# CBS Cystathionine beta-synthase, Macaca fascicularis [Q58H57]

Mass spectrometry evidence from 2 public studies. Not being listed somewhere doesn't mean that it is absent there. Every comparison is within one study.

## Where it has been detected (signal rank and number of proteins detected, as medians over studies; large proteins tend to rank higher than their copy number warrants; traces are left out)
- cerebral cortex [rank 1900 of 5300 (1 study)]
- spinal cord [rank 2200 of 5200 (1 study)]
- liver [rank 2500 of 4300 (1 study)]